Title: Ptprz1, Receptor-type tyrosine-protein phosphatase zeta in Mus musculus

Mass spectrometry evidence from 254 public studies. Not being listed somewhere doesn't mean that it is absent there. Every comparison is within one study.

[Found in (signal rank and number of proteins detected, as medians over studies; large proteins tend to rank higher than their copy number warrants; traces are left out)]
- midbrain  #120 of 5100 (1 study)
- brainstem  #260 of 5000 (2 studies, 240 to 280)
- prefrontal cortex  #290 of 5600 (4 studies, 160 to 460)
- thalamus  #290 of 5200 (2 studies, 180 to 410)
- cerebrospinal fluid  #130 of 900 (8 studies, middle half 120 to 140)
- hippocampus  #310 of 4100 (46 studies, middle half 230 to 390)
- cerebral cortex  #350 of 4400 (16 studies, middle half 260 to 420)
- hypothalamus  #340 of 3900 (9 studies, middle half 250 to 430)
- brain  #360 of 4400 (46 studies, middle half 270 to 480)
- spinal cord  #350 of 3300 (6 studies, 170 to 670)
- motor cortex  #280 of 2100 (1 study)
- medial prefrontal cortex  #300 of 2400 (1 study)
- cerebellum  #370 of 3500 (12 studies, middle half 270 to 450)
- corpus callosum  #490 of 5100 (2 studies, 370 to 610)
- frontal cortex  #530 of 5400 (2 studies, 320 to 730)
- striatum  #490 of 4700 (11 studies, middle half 300 to 520)
- ventral tegmental area  #430 of 3200 (1 study)
- dentate gyrus granule cell layer  #470 of 3700 (1 study)
- cortex  #460 of 3400 (4 studies, 270 to 1700)
- hippocampal CA pyramidal cell layer  #520 of 3800 (1 study)
- nucleus accumbens  #380 of 1700 (4 studies, 340 to 480)
- dentate gyrus  #600 of 3800 (2 studies, 330 to 870)
- medial forebrain bundle  #380 of 1500 (1 study)
- olfactory bulb  #660 of 3600 (3 studies, 210 to 850)
- ventral mesencephalon  #430 of 1500 (1 study)
- caudate putamen  #450 of 1500 (1 study)
- cortico-hippocampal neurons  #880 of 3800 (1 study)
- hippocampal graft (Homo sapiens with Mus musculus)  #1300 of 7600 (1 study)
- blood serum  #340 of 520 (1 study)
- blood plasma  #650 of 1900 (2 studies, 610 to 690)
- circle of Willis  #960 of 4000 (1 study)
- hippocampal slice culture  #740 of 1800 (1 study)
- retina  #1300 of 4500 (11 studies, middle half 1200 to 1600)
- neural stem cells  #1700 of 6500 (2 studies, 860 to 2500)
- spinal cord neural stem cells  #1600 of 5400 (1 study)
- neural retina  #1700 of 6200 (2 studies, 1300 to 2100)
- embryonic cerebral cortex  #1800 of 6200 (2 studies, 1700 to 2000)
- forebrain  #1600 of 4700 (2 studies, 360 to 2800)
- rectus femoris muscle  #1200 of 2700 (1 study)
- hippocampal neurons  #2100 of 7300 (2 studies)
- embryo head  #2100 of 7400 (1 study)
- astrocytes  #2100 of 6800 (2 studies, 1600 to 2500)
- cortical neurons  #2000 of 6000 (5 studies, 1000 to 2100)
- spinal cord stem cell cultures  #1800 of 4900 (1 study)
- neocortex  #1900 of 5100 (1 study)
- natural killer cells  #1900 of 4600 (1 study)
- thoracic aorta  #2500 of 7900 (1 study)
- sperm  #1500 of 2700 (1 study)
- mixed forebrain culture  #1700 of 3300 (1 study)
- neural progenitor cells  #1500 of 2400 (1 study)
- MIN6 cells  #3200 of 8300 (1 study)
- cortical GFP-negative cells  #2500 of 4700 (1 study)
- large intestine  #3100 of 7300 (1 study)
- gastruloids  #2400 of 4400 (1 study)
- lung tumor  #2500 of 4400 (1 study)
- cortical cultures  #2500 of 4200 (1 study)
- pericytes  #3000 of 5000 (1 study)
- aorta  #2900 of 4600 (2 studies, 2700 to 3000)
- dorsal root ganglion  #4000 of 8800 (2 studies, 3800 to 4200)
- cortical cultures (Mus musculus with Human alphaherpesvirus 1)  #2800 of 4100 (1 study)
- primary neurons  #4200 of 9200 (1 study)
- microglia  #3900 of 6700 (4 studies, 2800 to 6300)
- cultured microglia  #4200 of 7000 (1 study)

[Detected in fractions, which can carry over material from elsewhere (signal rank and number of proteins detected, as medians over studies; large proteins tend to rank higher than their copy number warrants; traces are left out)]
- brain, RNA-bound proteins (XRNAX)  #30 of 670 (1 study)
- primary neurons, secretome  #16 of 97 (1 study)
- cerebral cortex, cytosol  #200 of 8200 (1 study)
- primary neurons, culture medium  #55 of 450 (2 studies, 25 to 85)
- hippocampus, cytosol  #230 of 7800 (1 study)
- hippocampus, soluble fraction  #110 of 1500 (1 study)
- brain, extracellular vesicles  #120 of 1300 (3 studies, 100 to 130)
- hippocampus, synaptic membranes  #210 of 2900 (1 study)
- cerebral cortex, synaptic fraction  #170 of 1700 (1 study)
- brain, nucleus  #240 of 3100 (1 study)
- prefrontal cortex, synaptic membranes  #260 of 3100 (1 study)
- cerebral cortex, synaptosomes  #370 of 6400 (2 studies, 310 to 440)
- inferior colliculus, synaptosome-enriched P2 fraction  #330 of 4700 (1 study)
- hippocampus, synaptosomes  #340 of 4800 (5 studies, 100 to 1100)
- striatum, synaptosomes  #520 of 7800 (1 study)
- 8661 pancreatic cancer cells, culture medium  #320 of 2600 (1 study)
- astrocytes, culture medium  #390 of 3400 (1 study)
- cerebellum, synaptic membranes  #370 of 3000 (1 study)
- brain, membranes  #440 of 3700 (4 studies, 260 to 1200)
- cerebral cortex, synaptoneurosomes  #580 of 5500 (2 studies, 540 to 610)
- spinal cord, insoluble fraction  #500 of 3800 (1 study)
- brain, synaptosomes  #380 of 1800 (1 study)
- retina, membranes  #630 of 4200 (1 study)
- cortical cultures, culture medium  #490 of 2500 (1 study)
- brain, synaptoneurosomes  #660 of 4300 (1 study)
- brain, pericentric heterochromatin  #540 of 2800 (1 study)
- brain, mitochondria  #540 of 2400 (1 study)
- forebrain excitatory neurons, nucleus  #570 of 2100 (1 study)
- striatum, synaptic membranes  #700 of 3000 (1 study)
- brain and spinal cord, myelin  #860 of 4400 (1 study)
- cortical cultures, culture medium (Mus musculus with Human alphaherpesvirus 1)  #710 of 2600 (1 study)
- brain, synaptic vesicles  #800 of 3100 (1 study)
- hippocampus, FACS-sorted mossy fiber synaptosomes  #730 of 2400 (1 study)
- frontal cortex, synaptosomes  #830 of 3000 (1 study)

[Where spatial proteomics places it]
- endoplasmic reticulum (UniProt gives cell membrane and secreted)  cortical neurons

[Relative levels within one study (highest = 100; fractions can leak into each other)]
- brain 100, liver 8, kidney 6
- kidney 100, lung 68
- microglia 100, cultured microglia 30, BV-2 cells 12
- brain 100, kidney 10, liver 10
- brain 100, large intestine 12
- dorsal spinal cord 100, dorsal root ganglion 3, paw skin 2, sciatic nerve 1

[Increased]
- Cstb knockout vs wild type — cerebellar synaptosomes of postnatal day 14 mice — 3.2-fold (n=5)
- CYLD-deficient vs wild-type, day 4 of reprogramming — mouse embryonic fibroblasts and early iPSC colonies during reprogramming with Yamanaka factors — 3-fold (n=3)
- day 3 vs day 0 of reprogramming, CYLD-deficient — mouse embryonic fibroblasts and early iPSC colonies during reprogramming with Yamanaka factors — 2.6-fold (n=3)
- E15.5 vs E14 — neocortex lysate of CD-1 mice — 2.4-fold (n=3)
- P0 vs E17 — neocortex lysate of CD-1 mice — 2-fold (n=3)
- iRhom1 knockout vs wild type — secretome of primary mouse neurons in culture — 1.7-fold (n=6)
- early pachytene vs zygotene spermatocytes — sorted male germ cells from mouse testis — 4.2-fold (n=3)

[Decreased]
- heterozygous Chchd10 mutant knock-in vs wild type — heart tissue of mice — 1.4-fold (n=4)
- smooth muscle-specific LRP1 knockout vs wild type — superior mesenteric artery of 14-week-old mice — quantified only in wild type (n=4)

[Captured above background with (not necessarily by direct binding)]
- photosensitizer compound 2 vs control compound — cerebellum homogenates of 5-week-old mice — 11-fold (n=3)
- Nb381-DBF (GRID2-targeted) vs MBF-COOH photosensitizer — biotin-labeled proteins enriched from mouse cerebellum after in vivo photo-proximity labeling with labeling reagent 2 — 4.6-fold (n=2)
- FLAG-Egr1-uORF pull-down vs NIF control pull-down, without cLTP — anti-FLAG pull-downs from cultured mouse primary neurons — 3.2-fold (n=3)
- FLAG-Egr1-uORF pull-down vs NIF control pull-down, with 1 h cLTP — anti-FLAG pull-downs from cultured mouse primary neurons — 4.2-fold (n=3)

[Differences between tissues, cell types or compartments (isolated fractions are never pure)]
- brain capillary fraction vs whole brain lysate — Mus musculus — 16-fold lower (n=4)
- isolated brain endothelial cells vs full brain tissue — Mus musculus — 120-fold lower (n=4)
- cerebellum vs hippocampus, males — Mus musculus synaptic membranes — 1.6-fold lower (n=4)
- dorsal spinal cord vs dorsal root ganglia — Mus musculus — 31-fold higher (n=6)
- cranial vs spinal motor neurons, both untreated at 0 h — Mus musculus — 1.9-fold higher (n=2)
- BFP-positive vs reporter-negative cells — FACS-sorted cells from mouse embryonic stem cell-derived gastruloids — quantified only in Rest (n=3)
- RFP-positive vs reporter-negative cells — FACS-sorted cells from mouse embryonic stem cell-derived gastruloids — 1.5-fold higher (n=3)
- heart vs skeletal muscle — Mus musculus — 2.3-fold lower (n=4)
- kidney vs brain — Mus musculus — 17-fold lower (n=2)
- kidney vs brain — Mus musculus — 9.9-fold lower (n=2)
- liver vs brain — Mus musculus — 13-fold lower (n=2)
- liver vs brain — Mus musculus — 10-fold lower (n=2)
- nucleus vs cytosol — mouse neural stem cells — 1.8-fold lower (n=4)

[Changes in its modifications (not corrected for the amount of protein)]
- S1457 phosphorylation (B9EKR1): pilocarpine-induced status epilepticus vs mock treatment, both 4 h after, diazepam given to both — hippocampus of adult male C57BL/6N mice — 1.5-fold lower (n=4)
- S1457 phosphorylation (B9EKR1): pilocarpine-induced status epilepticus vs mock treatment, both 24 h after, diazepam given to both — hippocampus of adult male C57BL/6N mice — 4.4-fold lower (n=4)
- S576 phosphorylation (B9EKR1): pilocarpine-induced status epilepticus vs mock treatment, both 24 h after, diazepam given to both — hippocampus of adult male C57BL/6N mice — 1.5-fold lower (n=4)
- S576 phosphorylation (B9EKR1): low dose SKF vs vehicle — striatum of mice — 34-fold higher (n=4)
- T524 O-GalNAc glycosylation (B9EKR1): Galnt3 knockout vs wild type — submandibular gland of six-month-old male mice — 1.3-fold higher (n=2)
- T626 O-GalNAc glycosylation (B9EKR1): Galnt3 knockout vs wild type — submandibular gland of six-month-old female mice — 1.4-fold higher (n=2)